Title: AP1M1 (AP-1 complex subunit mu-1) in Sus scrofa [A0A287AHA6]

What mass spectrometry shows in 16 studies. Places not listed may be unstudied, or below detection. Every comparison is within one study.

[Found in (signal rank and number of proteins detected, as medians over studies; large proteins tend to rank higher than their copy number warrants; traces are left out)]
pituitary gland [no. 560 of 6400 (1 study)]
kidney [no. 650 of 3300 (1 study)]
ileum [no. 700 of 3300 (1 study)]
caudate nucleus [no. 1000 of 5100 (1 study)]
cerebral cortex [no. 1000 of 4600 (1 study)]
liver [no. 1200 of 5600 (1 study)]
lung [no. 1300 of 6100 (1 study)]
lung [no. 1200 of 4600 (1 study)]
pancreatic ductal organoids [no. 1700 of 8300 (1 study)]
artery [no. 1100 of 2100 (1 study)]
stomach fundus [no. 1200 of 2400 (1 study)]
peripheral blood mononuclear cells [no. 1300 of 2800 (1 study)]
cecum [no. 1500 of 3500 (1 study)]
lung lower lobe [no. 1500 of 3200 (1 study)]
lung upper lobe [no. 1600 of 2900 (1 study)]
distal colon [no. 1800 of 3200 (1 study)]
duodenum [no. 2000 of 3500 (1 study)]
pancreas [no. 2800 of 6500 (2 studies, 2700 to 3000)]
anterior pituitary cells [no. 3100 of 6400 (1 study)]
right ventricle [no. 2800 of 5000 (1 study)]
left ventricle [no. 2800 of 5000 (1 study)]
right atrium [no. 2800 of 5200 (1 study)]
left atrium [no. 3000 of 5200 (1 study)]

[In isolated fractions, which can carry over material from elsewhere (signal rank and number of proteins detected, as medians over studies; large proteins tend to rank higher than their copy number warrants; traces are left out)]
gastric parietal cells, tubulovesicles [no. 650 of 2400 (1 study)]